RHOQ – Rho-related GTP-binding protein RhoQ in Homo sapiens

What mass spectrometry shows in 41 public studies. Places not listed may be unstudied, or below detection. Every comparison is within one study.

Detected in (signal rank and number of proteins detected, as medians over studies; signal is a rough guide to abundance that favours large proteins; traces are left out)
temporal lobe [#280 of 3800 (1 study)]
appendix [#270 of 2000 (1 study)]
neuroepithelial stem cells [#350 of 3200 (1 study)]
tonsil [#300 of 2200 (1 study)]
endometrium [#520 of 4000 (1 study)]
seminal vesicle [#360 of 1800 (1 study)]
occipital cortex [#540 of 3800 (1 study)]
differentiated neurons [#510 of 3200 (1 study)]
adrenal gland [#540 of 3600 (1 study)]
ovary [#430 of 2300 (1 study)]
prostate [#460 of 2500 (1 study)]
medulla oblongata [#500 of 2900 (1 study)]
thyroid [#470 of 2200 (1 study)]
parietal cortex [#710 of 3700 (1 study)]
anus [#600 of 2600 (1 study)]
urinary bladder [#990 of 1600 (1 study)]
BJ fibroblasts [#1500 of 2500 (1 study)]
brainstem [#2000 of 4000 (1 study)]
heart [#1800 of 3200 (2 studies, 710 to 2900)]
iPSC-derived macrophages [#3700 of 9100 (1 study)]
heart left ventricle [#3800 of 6800 (2 studies, 3500 to 4000)]
PANC-1 cells [#4400 of 8600 (1 study)]
SK-MEL-28 cells [#4900 of 11000 (1 study)]
valve interstitial cells [#4300 of 7600 (1 study)]
iPSC-derived cardiomyocytes [#3900 of 6000 (1 study)]
NCI-H929 cells [#4600 of 8500 (1 study)]
microglia [#4900 of 7200 (1 study)]
MEL202 R625G-DEG cells [#5400 of 7900 (1 study)]

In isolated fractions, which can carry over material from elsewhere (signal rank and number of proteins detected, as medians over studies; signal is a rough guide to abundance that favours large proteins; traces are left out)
NCCIT cells, membranes [#810 of 3400 (1 study)]
angular gyrus, sarkosyl-insoluble fraction [#1200 of 4000 (1 study)]

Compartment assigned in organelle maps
plasma membrane [HEK293 cells, iNeurons, A549 cells]

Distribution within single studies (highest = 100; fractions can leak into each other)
skin cancer cell lines 100, pleura cancer cell lines 95, central nervous system cancer cell lines 85, bone cancer cell lines 53, down to thyroid cancer cells 24
BT-549 cells 100, SUM185PE cells 67, HCC2157 cells 58, MDA-MB-468 cells 54, down to MDA-MB-453 cells 35
MN-60 cells 100, COG-LL-356h cells 96, CCRF-SB cells 79, SEM cells 74, down to RPMI-8402 cells 10

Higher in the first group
6 Gy irradiation (48 h) vs untreated, in PBRM1 knockout cells [human 1BR3-hTERT immortalized fibroblasts]: 2.1× (n=2)
gefitinib (48 h) vs untreated, both with BCL6 siRNA [human A431 epidermoid carcinoma cells]: 1.6× (n=3)
bleomycin (60 ug/mL, 72 h) vs DMSO control [human A549 lung adenocarcinoma cells]: 2.1× (n=5)
3D culture vs 2D adherent culture, control shGFP cells [human A673 Ewing sarcoma cells]: 1.3× (n=3)
term vs second trimester gestation [extracellular vesicles isolated from human amniotic fluid]: 6.2× (n=6)
STM METTL3 inhibitor vs DMSO [cultured human cells]: 1.4× (n=4)
gefitinib-resistant HCC827/GR vs parental HCC827 [human HCC827 lung adenocarcinoma cells]: 2.5× (n=3)
day 7 of neuronal induction vs undifferentiated iPSCs [human iPSC-derived cells carrying doxycycline-inducible NGN2, cultured feeder-free]: quantified only in Day 7 neurons (n=3)
day 14 of neuronal induction vs undifferentiated iPSCs [human iPSC-derived cells carrying doxycycline-inducible NGN2, cultured feeder-free]: quantified only in Day 14 neurons (n=3)
palbociclib (7 days) vs DMSO, in serum-containing medium [human MDA-MB-231 breast cancer cells]: 2× (n=2)
palbociclib (7 days) vs DMSO, serum-free medium for the last 24 h [human MDA-MB-231 breast cancer cells]: 1.6× (n=3)
day 8 vs day 0 of neuronal induction, 2D culture [human ReNcell neural stem cells differentiated into neurons]: 1.9× (n=2)
day 18 vs day 0 of neuronal induction, 2D culture [human ReNcell neural stem cells differentiated into neurons]: 2.3× (n=2)
day 18 vs day 0 of neuronal induction, 3D culture [human ReNcell neural stem cells differentiated into neurons]: 1.5× (n=2)
differentiation for 10 days vs undifferentiated, wild type [human SH-SY5Y neuroblastoma cells]: 3.4× (n=3)

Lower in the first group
triple-negative breast tumor vs matched adjacent non-tumor tissue [surgically resected breast tissue from patients with triple-negative breast cancer]: 1.6× (n=9)
iPSC 201B7 vs parental dermal fibroblasts [human induced pluripotent stem cells 201B7 vs human dermal fibroblasts HDF1388 in culture]: 2.2× (n=3)
PUM2 siRNA vs non-targeting siRNA [human KGN granulosa tumor cells]: 1.6× (n=3)
M1 polarization (LPS + IFN-gamma) vs M2 polarization (IL-4 + IL-13) [in vitro polarized macrophages derived from blood monocytes of healthy donors]: quantified only in M2 macrophages (n=3)
rosiglitazone vs DMSO (8 days) [in vitro differentiated human SGBS adipocytes]: 2.8× (n=3)
10 µM TCBPA vs DMSO (8 days) [in vitro differentiated human SGBS adipocytes]: 1.7× (n=4)

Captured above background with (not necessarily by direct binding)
with hydroxylamine vs without hydroxylamine [acyl-biotin exchange pull-downs from human HEK293T cells]: quantified only in with hydroxylamine (n=2)